SCO2140 – Transcriptional regulator, Streptomyces coelicolor

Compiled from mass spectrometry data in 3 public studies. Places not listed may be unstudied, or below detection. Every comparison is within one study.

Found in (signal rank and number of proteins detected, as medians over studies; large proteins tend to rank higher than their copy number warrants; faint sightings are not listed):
- cultured cells  rank 580 of 2000 (3 studies, 160 to 810)

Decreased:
- strain 2H1I vs wild type, in Streptomyces coelicolor colonies grown on SFM agar: 2.1× (n=3)
- strain 9H1A vs wild type, in Streptomyces coelicolor colonies grown on SFM agar: 2.3× (n=3)